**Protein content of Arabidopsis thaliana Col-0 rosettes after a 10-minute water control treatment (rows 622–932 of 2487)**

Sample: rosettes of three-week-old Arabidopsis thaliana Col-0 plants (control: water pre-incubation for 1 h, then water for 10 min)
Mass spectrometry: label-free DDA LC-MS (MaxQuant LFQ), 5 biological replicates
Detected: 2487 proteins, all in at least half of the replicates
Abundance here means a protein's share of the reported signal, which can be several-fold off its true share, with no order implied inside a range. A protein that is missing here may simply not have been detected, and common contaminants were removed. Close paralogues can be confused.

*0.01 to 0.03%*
ABC transporter E family member 2 (ABCE2) [Q8LPJ4]
ABC transporter I family member 6, chloroplastic (ABCI6) [Q9CAF5]
Protein ABCI7, chloroplastic (ABCI7) [Q9LQK7]
Iron-sulfur cluster assembly SufBD family protein ABCI8, chloroplastic (ABCI8) [Q9ZS97]
Acetyl-coenzyme A carboxylase carboxyl transferase subunit beta, chloroplastic (accD) [P56765]
Acetyl-CoA acetyltransferase 2 (ACCT2) [Q8S4Y1]
Aconitate hydratase 2, mitochondrial (ACO2) [Q94A28]
ACT domain-containing protein ACR12 (ACR12) [Q9LZ23]
Acetyl-coenzyme A synthetase, chloroplastic/glyoxysomal (ACS) [B9DGD6]
Actin-depolymerizing factor 4 (ADF4) [Q9ZSK3]
Adenosine kinase 2 (ADK2) [Q9LZG0]
Non-classical arabinogalactan protein 31 (AGP31) [Q9FZA2]
Protein AIG2 B (AIG2B) [Q9MBH2]
Auxin-induced in root cultures protein 12 (AIR12) [Q94BT2]
Bifunctional aspartokinase/homoserine dehydrogenase 2, chloroplastic (AKHSDH2) [O81852]
Acetolactate synthase, chloroplastic (ALS) [P17597]
Allene oxide cyclase 4, chloroplastic (AOC4) [Q93ZC5]
Peptide chain release factor APG3, chloroplastic (APG3) [Q8RX79]
Adenylyl-sulfate kinase 1, chloroplastic (APK1) [Q43295]
Aminopeptidase M1 (APM1) [Q8VZH2]
Acireductone dioxygenase 3 (ARD3) [Q8W108]
ADP-ribosylation factor 1 (ARF1) [P36397]
Arginase 2, chloroplastic/mitochondrial (ARGAH2) [Q9ZPF5]
Amidophosphoribosyltransferase 2, chloroplastic (ASE2) [Q9STG9]
Aspartate aminotransferase 3, chloroplastic (ASP3) [P46644]
RNA-binding (RRM/RBD/RNP motifs) family protein (At1g01080) [AT1G01080]
NAD(P)-binding Rossmann-fold superfamily protein (At1g01800) [AT1G01800]
Kinetochore protein (At1g02960) [AT1G02960]
Tropinone reductase homolog At1g07440 (At1g07440) [P0DKI3]
transaldolase (At1g12230) [AT1G12230]
S1 domain-containing RBP (At1g12800) [AT1G12800]
Nodulin-related protein 2 (At1g13930) [Q9XI93]
Inosine-5'-monophosphate dehydrogenase 2 (At1g16350) [Q9SA34]
cytosolic heme (tetrapyrrole) binding protein 1, haem-binding protein 1 (AT1G17100.1)
Translation initiation factor IF-2, chloroplastic (At1g17220) [Q9SHI1]
DPP6 N-terminal domain-like protein (At1g21680) [AT1G21680]
Leucine-rich repeat (LRR) family protein (At1g33590) [AT1G33590]
Beta-ketoacyl-[acyl-carrier-protein] synthase III, chloroplastic (At1g62640) [P49243]
Probable fructokinase-6, chloroplastic (At1g66430) [Q9C524]
phosphoglucomutase (alpha-D-glucose-1,6-bisphosphate-dependent) (At1g70820) [AT1G70820]
Probable phosphoribosylformylglycinamidine synthase, chloroplastic/mitochondrial (At1g74260) [Q9M8D3]
Isoflavone reductase homolog P3 (At1g75280) [P52577]
Uncharacterized protein At1g76010 (At1g76010) [AT1G76010]
Prolyl endopeptidase (At1g76140) [AT1G76140]
SKU5 similar 5 (At1g76160) [AT1G76160]
EP1-like glycoprotein 3 (At1g78850) [Q9ZVA4]
plastid transcriptionally active 17 (At1g80480) [AT1G80480]
Probable N-acetyl-gamma-glutamyl-phosphate reductase, chloroplastic (At2g19940) [Q93Z70]
Clathrin light chain 1 (At2g20760) [Q9SKU1]
Probable transcriptional regulatory protein At2g25830 (At2g25830) [O82314]
Tropinone reductase homolog At2g29340 (At2g29340) [F4IKM1]
Chaperonin CPN60-like 1, mitochondrial (At2g33210) [Q8L7B5]
Eukaryotic translation initiation factor 2 subunit alpha homolog (At2g40290) [Q9SIZ2]
Nucleic acid-binding, OB-fold-like protein (At2g40660) [AT2G40660]
6,7-dimethyl-8-ribityllumazine synthase, chloroplastic (At2g44050) [O80575]
mitochondrial complex I ferredoxin (AT3G07480.1)
eukaryotic translation initiation factor 3G1 (AT3G11400)
Lectin-like protein At3g16530 (At3g16530) [Q9LK72]
Uncharacterized protein At3g23450 (At3g23450) [AT3G23450]
Dienelactone hydrolase domain-containing protein (At3g23600) [AT3G23600]
S1 RNA-binding ribosomal protein 1 (AT3G23700.1)
AT3G44100.1
Nascent polypeptide-associated complex subunit alpha-like protein 2 (At3g49470) [Q94JX9]
Pyruvate kinase (At3g52990) [AT3G52990]
Uncharacterized protein At3g62530 (At3g62530) [AT3G62530]
Uncharacterized protein AT4g09040 (At4g09040) [AT4G09040]
Uncharacterized oxidoreductase At4g09670 (At4g09670) [Q9SZ83]
(S)-ureidoglycine aminohydrolase cupin domain-containing protein (At4g10300) [AT4G10300]
Methionine--tRNA ligase, cytoplasmic (At4g13780) [Q9SVN5]
Coatomer subunit beta-1 (At4g31480) [Q9SV21]
Uncharacterized protein At5g02240 (At5g02240) [Q94EG6]
Coatomer subunit delta (At5g05010) [Q93Y22]
Tropinone reductase homolog At5g06060 (At5g06060) [Q9LHT0]
AT5G08570.3
Argininosuccinate lyase, chloroplastic (At5g10920) [Q9LEU8]
homolog of human UAP56 b (AT5G11200)
SELENOPROTEIN O (At5g13030) [AT5G13030]
Glc-hypersensitive mutant 2, transaldolase 2 (AT5G13420.1)
AT5g14910/F2G14_30 (At5g14910) [AT5G14910]
Alpha/beta-Hydrolases superfamily protein (At5g20060) [AT5G20060]
Regulator of bulb biogenesis1 (AT5G40450)
AT5G43960.1
Large ribosomal subunit protein bL19cy (At5g47190) [Q8RXX5]
indole-3-glycerol-phosphate synthase (At5g48220) [AT5G48220]
AT5G56350.1
glucose-6-phosphate 1-epimerase (At5g57330) [AT5G57330]
M18 aspartyl aminopeptidase2 (AT5G60160.1)
Thioredoxin X, chloroplastic (ATHX) [Q8LD49]
Chaperone protein dnaJ 3 (ATJ3) [Q94AW8]
Glycerol-3-phosphate acyltransferase, chloroplastic (ATS1) [Q43307]
Beta-amylase 2, chloroplastic (BAM2) [O65258]
Acid beta-fructofuranosidase 4, vacuolar (BFRUCT4) [Q39041]
Beta-glucosidase 23 (BGLU23) [Q9SR37]
Binding partner of ACD11 1 (BPA1) [Q9LFD5]
Protein BUNDLE SHEATH DEFECTIVE 2, chloroplastic (BSD2) [Q9SN73]
Basic transcription factor 3 (BTF3) [Q9SMW7]
Beta-D-xylosidase 4 (BXL4) [Q9FLG1]
Cinnamyl alcohol dehydrogenase 7 (CAD7) [Q02971]
Carbamoyl phosphate synthase small chain, chloroplastic (CARA) [Q9LVW7]
CBS domain-containing protein CBSX3, mitochondrial (CBSX3) [Q9LEV3]
T-complex protein 1 subunit alpha (CCT1) [P28769]
T-complex protein 1 subunit beta (CCT2) [Q940P8]
T-complex protein 1 subunit gamma (CCT3) [Q84WV1]
T-complex protein 1 subunit delta (CCT4) [Q9LV21]
T-complex protein 1 subunit epsilon (CCT5) [O04450]
T-complex protein 1 subunit eta (CCT7) [Q9SF16]
Cystathionine gamma-synthase 1, chloroplastic (CGS1) [P55217]
Chalcone--flavanone isomerase 1 (CHI1) [P41088]
Magnesium-chelatase subunit ChlI-2, chloroplastic (CHLI2) [Q5XF33]
Magnesium protoporphyrin IX methyltransferase, chloroplastic (CHLM) [Q9SW18]
Chalcone synthase (CHS) [P13114]
Protein CLMP1 (CLMP1) [O48802]
ATP-dependent Clp protease proteolytic subunit 3, chloroplastic (CLPP3) [Q9SXJ6]
ATP-dependent Clp protease proteolytic subunit 6, chloroplastic (CLPP6) [Q9SAA2]
Dehydrin COR47 (COR47) [P31168]
Calvin cycle protein CP12-1, chloroplastic (CP12-1) [O22914]
Calreticulin-1 (CRT1) [O04151]
Calreticulin-2 (CRT2) [Q38858]
Superoxide dismutase [Cu-Zn] 1 (CSD1) [P24704]
Superoxide dismutase [Cu-Zn] 2, chloroplastic (CSD2) [O78310]
Cold shock protein 2 (CSP2) [Q41188]
Probable carboxylesterase 12 (CXE12) [Q9SMN0]
Peptidyl-prolyl cis-trans isomerase CYP20-1 (CYP20-1) [Q9SP02]
Peptidyl-prolyl cis-trans isomerase CYP37, chloroplastic (CYP37) [P82869]
Cysteine proteinase inhibitor 6 (CYS6) [Q8H0X6]
Protease Do-like 1, chloroplastic (DEGP1) [O22609]
Glutathione S-transferase DHAR1, mitochondrial (DHAR1) [Q9FWR4]
3-dehydroquinate synthase, chloroplastic (DHQS) [Q8VYV7]
Phospho-2-dehydro-3-deoxyheptonate aldolase 1, chloroplastic (DHS1) [P29976]
Protein DJ-1 homolog B (DJ1B) [Q9MAH3]
Glycine--tRNA ligase, chloroplastic/mitochondrial 2 (EDD1) [Q8L785]
Eukaryotic translation initiation factor isoform 4E (EIF(ISO)4E) [O04663]
Arginine--tRNA ligase, chloroplastic/mitochondrial (EMB1027) [O23247]
Valine--tRNA ligase, chloroplastic/mitochondrial 2 (EMB2247) [F4KE63]
Threonine--tRNA ligase, chloroplastic/mitochondrial 2 (EMB2761) [F4IFC5]
Bifunctional 3-dehydroquinate dehydratase/shikimate dehydrogenase, chloroplastic (EMB3004) [Q9SQT8]
Dehydrin ERD14 (ERD14) [P42763]
Fatty-acid-binding protein 1 (FAP1) [Q9M1X2]
Formate dehydrogenase, chloroplastic/mitochondrial (FDH1) [Q9S7E4]
Peptidyl-prolyl cis-trans isomerase FKBP62 (FKBP62) [Q38931]
Fasciclin-like arabinogalactan protein 2 (FLA2) [Q9SU13]
Farnesyl pyrophosphate synthase 1, mitochondrial (FPS1) [Q09152]
Ferredoxin-thioredoxin reductase subunit A2, chloroplastic (FTRA2) [Q8LBP6]
Cell division protein FtsZ homolog 1, chloroplastic (FTSZ1) [Q42545]
Cell division protein FtsZ homolog 2-1, chloroplastic (FTSZ2-1) [O82533]
Glutamyl-tRNA(Gln) amidotransferase subunit A, chloroplastic/mitochondrial (GATA) [Q9LI77]
Glutamyl-tRNA(Gln) amidotransferase subunit B, chloroplastic/mitochondrial (GATB) [Q9FV81]
Glutamate dehydrogenase 1 (GDH1) [Q43314]
Guanosine nucleotide diphosphate dissociation inhibitor 1 (GDI1) [Q96254]
Gamma-glutamyl hydrolase 2 (GGH2) [O65355]
Heterodimeric geranylgeranyl pyrophosphate synthase large subunit 1, chloroplastic (GGPPS1) [P34802]
14-3-3-like protein GF14 omega (GRF2) [Q01525]
14-3-3-like protein GF14 mu (GRF9) [Q96299]
Glutaredoxin-C2 (GRXC2) [Q9FNE2]
Glutaredoxin-C4 (GRXC4) [Q8LFQ6]
Glutaredoxin-C5, chloroplastic (GRXC5) [Q8GWS0]
Bifunctional monothiol glutaredoxin-S16, chloroplastic (GRXS16) [Q8H7F6]
Glutathione synthetase, chloroplastic (GSH2) [P46416]
Glutathione S-transferase U13 (GSTU13) [Q9FUS6]
Tetrapyrrole-binding protein, chloroplastic (GUN4) [Q9LX31]
2-hydroxyacyl-CoA lyase (HACL) [Q9LF46]
Hevein-like preproprotein (HEL) [P43082]
ATP phosphoribosyltransferase 1, chloroplastic (HISN1A) [Q9S762]
Imidazole glycerol phosphate synthase hisHF, chloroplastic (HISN4) [Q9SZ30]
Hsp70-Hsp90 organizing protein 2 (HOP2) [Q5XEP2]
Pyruvate dehydrogenase E1 component subunit alpha-2, mitochondrial (IAR4) [Q8H1Y0]
Aspartate--tRNA ligase 2, cytoplasmic (IBI1) [Q9M084]
Isocitrate dehydrogenase [NAD] regulatory subunit 1, mitochondrial (IDH1) [Q8LFC0]
Translation initiation factor IF3-2, chloroplastic (IF3-2) [O82234]
Importin subunit alpha-2 (IMPA2) [F4JL11]
2-isopropylmalate synthase 1, chloroplastic (IPMS1) [Q9LPR4]
Inositol-3-phosphate synthase isozyme 1 (IPS1) [P42801]
4-diphosphocytidyl-2-C-methyl-D-erythritol kinase, chloroplastic (ISPE) [O81014]
2-C-methyl-D-erythritol 2,4-cyclodiphosphate synthase, chloroplastic (ISPF) [Q9CAK8]
Lysine-specific demethylase JMJ30 (JMJ30) [Q8RWR1]
Probable voltage-gated potassium channel subunit beta (KAB1) [O23016]
3-ketoacyl-CoA thiolase 5, peroxisomal (KAT5) [Q570C8]
Stress-induced protein KIN2 (KIN2) [P31169]
Chlorophyll a-b binding protein 1, chloroplastic (LHCB1.3) [P04778]
Lectin-like protein (LLP) [Q9LZF5]
Methylthioalkylmalate synthase 1, chloroplastic (MAM1) [Q9FG67]
Methyl-CpG-binding domain-containing protein 10 (MBD10) [Q9XI36]
Monodehydroascorbate reductase 2 (MDAR2) [Q93WJ8]
1,4-dihydroxy-2-naphthoyl-CoA synthase, peroxisomal (MENB) [Q8GYN9]
Methylesterase 2 (MES2) [O80476]
Multiple organellar RNA editing factor 5, chloroplastic/mitochondrial (MORF5/MORF6) [Q9C7Y2]
Multiple organellar RNA editing factor 9, chloroplastic (MORF9) [Q9LPZ1]
Superoxide dismutase [Mn] 1, mitochondrial (MSD1) [O81235]
GDP-mannose 4,6 dehydratase 2 (MUR1) [P93031]
Diphosphomevalonate decarboxylase MVD1, peroxisomal (MVD1) [O23722]
N-terminal acetyltransferase A complex auxiliary subunit NAA15 (NAA15) [Q8VZM1]
NAD-dependent malic enzyme 2, mitochondrial (NAD-ME2) [Q8L7K9]
Cysteine desulfurase 1, chloroplastic (NFS2) [Q93WX6]
Omega-amidase, chloroplastic (NLP3) [Q8RUF8]
Thiohydroximate-O-sulfate sulfur/sulfate-lyase (nitrile-forming) NSP1 (NSP1) [Q9SDM9]
Nuclear transport factor 2 (NTF2) [Q9FME2]
Ornithine transcarbamylase, chloroplastic (OTC) [O50039]
Isoleucine--tRNA ligase, chloroplastic/mitochondrial (OVA2) [Q8RXK8]
Delta-1-pyrroline-5-carboxylate synthase B (P5CSB) [P54888]
Protein IN CHLOROPLAST ATPASE BIOGENESIS, chloroplastic (PAB) [Q94JY0]
Polyadenylate-binding protein 2 (PAB2) [P42731]
Pectin acetylesterase 11 (PAE11) [Q9FH82]
Phenylalanine ammonia-lyase 2 (PAL2) [P45724]
Probable plastid-lipid-associated protein 13, chloroplastic (PAP13) [Q8S9M1]
Bifunctional purple acid phosphatase 26 (PAP26) [Q949Y3]
Patellin-2 (PATL2) [Q56ZI2]
Patellin-4 (PATL4) [Q94C59]
Proteasome subunit beta type-7-A (PBB1/PBB2) [O23710]
Proteasome subunit beta type-3-A (PBC1) [Q9XI05]
Proteasome subunit beta type-5-A (PBE1) [O23717]
Proliferating cellular nuclear antigen 1 (PCNA) [Q9M7Q7]
Pyrophosphate--fructose 6-phosphate 1-phosphotransferase subunit alpha 1 (PFP-ALPHA1) [Q9SYP2]
Pyrophosphate--fructose 6-phosphate 1-phosphotransferase subunit beta 1 (PFP-BETA1) [Q8W4M5]
6-phosphogluconate dehydrogenase, decarboxylating 1, chloroplastic (PGD1) [Q9SH69]
Glucose-6-phosphate isomerase 1, chloroplastic (PGI1) [Q8H103]
Universal stress protein PHOS32 (PHOS32) [Q8VYN9]
Aquaporin PIP1-2 (PIP1-2) [Q06611]
Phospholipase D alpha 1 (PLDALPHA1) [Q38882]
Phosphomannomutase (PMM) [O80840]
Polyribonucleotide nucleotidyltransferase 1, chloroplastic (PNP1) [Q8GZQ3]
Photosynthetic NDH subunit of lumenal location 5, chloroplastic (PNSL5) [Q9ASS6]
Protochlorophyllide reductase C, chloroplastic (PORC) [O48741]
Serine/threonine-protein phosphatase PP2A-4 catalytic subunit (PP2A4/PP2A3) [P48578]
Soluble inorganic pyrophosphatase 1 (PPA1) [Q93V56]
Soluble inorganic pyrophosphatase 6, chloroplastic (PPA6) [Q9LXC9]
Probable protein phosphatase 2C 20 (PPC3-1.2) [Q9SIU8]
PsbP domain-containing protein 4, chloroplastic (PPD4) [O49292]
Profilin-2 (PRF2) [Q42418]
Ribose-phosphate pyrophosphokinase 4 (PRS4) [Q680A5]
Phosphoserine aminotransferase 1, chloroplastic (PSAT1) [Q96255]
Large ribosomal subunit protein cL38 (PSRP6) [Q9FKP0]
Protein PLASTID TRANSCRIPTIONALLY ACTIVE 16, chloroplastic (PTAC16) [Q9STF2]
DNA repair RAD52-like protein 2, chloroplastic (RAD52-2) [Q9FIJ4]
Ran-binding protein 1 homolog b (RANBP1B) [Q8RWG8]
Polyadenylate-binding protein RBP45A (RBP45A) [Q9FPJ8]
Polyadenylate-binding protein RBP45B (RBP45B) [Q9SAB3]
Ferredoxin--NADP reductase, root isozyme 1, chloroplastic (RFNR1) [Q9M0V6]
UDP-arabinopyranose mutase 1 (RGP1) [Q9SRT9]
DEAD-box ATP-dependent RNA helicase 12 (RH12) [Q9M2E0]
DEAD-box ATP-dependent RNA helicase 38 (RH38) [Q93ZG7]
Trifunctional UDP-glucose 4,6-dehydratase/UDP-4-keto-6-deoxy-D-glucose 3,5-epimerase/UDP-4-keto-L-rhamnose-reductase RHM2 (RHM2) [Q9LPG6]
Pyruvate, phosphate dikinase regulatory protein 1, chloroplastic (RP1) [O49562]
Large ribosomal subunit protein uL16x (RPL10C) [Q93W22]
Large ribosomal subunit protein uL13z (RPL13AA) [Q9SFU1]
Large ribosomal subunit protein uL13y (RPL13AB) [Q9LRX8]
Large ribosomal subunit protein uL14c (rpl14) [P56792]
Large ribosomal subunit protein bL17c (RPL17) [Q9M385]
Large ribosomal subunit protein uL18c (RPL18) [Q9SX68]
Large ribosomal subunit protein eL19y (RPL19C) [P49693]
Large ribosomal subunit protein uL24c (RPL24) [P92959]
Large ribosomal subunit protein eL31y (RPL31B/RPL31A/RPL31C) [Q9STR1]
Large ribosomal subunit protein uL29z (RPL35A) [Q9SF53]
Large ribosomal subunit protein eL36y (RPL36B) [Q9M352]
Large ribosomal subunit protein uL30x (RPL7C) [P60039]
26S proteasome non-ATPase regulatory subunit 14 homolog (RPN11) [Q9LT08]
26S proteasome non-ATPase regulatory subunit 1 homolog A (RPN2A) [O48844]
26S proteasome non-ATPase regulatory subunit 3 homolog A (RPN3A) [Q9LNU4]
26S proteasome non-ATPase regulatory subunit 11 homolog (RPN6) [Q9LP45]
Large ribosomal subunit protein P3y (RPP3B) [Q9LVC9]
Small ribosomal subunit protein uS10c (RPS10) [Q9LK61]
Small ribosomal subunit protein eS10y (RPS10B) [Q9FFS8]
Small ribosomal subunit protein uS12cz/uS12cy (rps12-A) [P62126]
Small ribosomal subunit protein uS13c (RPS13) [P42732]
Small ribosomal subunit protein uS17c (RPS17) [P16180]
Small ribosomal subunit protein uS19c (rps19) [P56808]
Small ribosomal subunit protein eS28x (RPS28C) [P34789]
Small ribosomal subunit protein uS3z (RPS3A) [Q9SIP7]
Small ribosomal subunit protein uS7cz/uS7cy (rps7-A) [P61841]
Small ribosomal subunit protein eS7z (RPS7A) [Q9C514]
Small ribosomal subunit protein uS8c (rps8) [P56801]
26S proteasome regulatory subunit 4 homolog A (RPT2A/RPT2B) [Q9SZD4]
26S proteasome regulatory subunit S10B homolog B (RPT4B) [Q9MAK9]
26S proteasome regulatory subunit 6A homolog A (RPT5A/RPT5B) [Q9SEI2]
3'(2'),5'-bisphosphate nucleotidase 1 (SAL1) [Q42546]
Small COPII coat GTPase SAR1B (SAR1B) [Q01474]
1,4-alpha-glucan-branching enzyme 2-2, chloroplastic/amyloplastic (SBE2.2) [Q9LZS3]
Selenium-binding protein 2 (SBP2) [Q93WN0]
Serine carboxypeptidase-like 8 (SCPL8) [Q8RUW5]
(+)-neomenthol dehydrogenase (SDR1) [Q9M2E2]
Protein transport protein SEC13 homolog A (SEC13A) [Q9SRI1]
Protein transport protein SEC13 homolog B (SEC13B) [O64740]
Protein transport protein SEC31 homolog B (SEC31B) [Q8L611]
Protein translocase subunit SECA1, chloroplastic (SECA1) [Q9SYI0]
Protein SGT1 homolog B (SGT1B) [Q9SUT5]
Sulfite oxidase (SOX) [Q9S850]
Spermidine synthase 2 (SPDSYN2) [O48661]
Probable sucrose-phosphatase 2 (SPP2) [Q9SJ66]
Thiosulfate/3-mercaptopyruvate sulfurtransferase 1, mitochondrial (STR1) [O64530]
Asparagine--tRNA ligase, cytoplasmic 1 (SYNC1) [Q9SW96]
Asparagine--tRNA ligase, chloroplastic/mitochondrial (SYNO) [O48593]
Threonine--tRNA ligase, mitochondrial 1 (THRRS) [O04630]
Eukaryotic translation initiation factor 3 subunit I (TIF3I1) [Q38884]
Tripeptidyl-peptidase 2 (TPP2) [F4JVN6]
Thioredoxin M2, chloroplastic (TRXM2) [Q9SEU8]
Ribonuclease TUDOR 2 (TSN2) [Q9FLT0]
Tubulin beta-6 chain (TUBB6) [P29514]
Valine--tRNA ligase, mitochondrial 1 (TWN2) [P93736]
Ubiquitin C-terminal hydrolase 12 (UBP12) [Q9FPT1]
Ubiquitin carboxyl-terminal hydrolase 6 (UBP6) [Q949Y0]
UDP-glycosyltransferase 74B1 (UGT74B1) [O48676]
Flavonol-3-O-rhamnosyltransferase (UGT78D1) [Q9S9P6]
UDP-glycosyltransferase 88A1 (UGT88A1) [Q9LK73]
Ultraviolet-B receptor UVR8 (UVR8) [Q9FN03]
UDP-glucuronic acid decarboxylase 3 (UXS3) [Q9FIE8]
V-type proton ATPase subunit E1 (VHA-E1) [Q39258]
Villin-2 (VLN2) [O81644]
Villin-3 (VLN3) [O81645]
Inositol-phosphate phosphatase (VTC4) [Q9M8S8]
LIM domain-containing protein WLIM1 (WLIM1) [Q94JX5]
Alpha-xylosidase 1 (XYL1) [Q9S7Y7]
Zeta-carotene desaturase, chloroplastic/chromoplastic (ZDS1) [Q38893]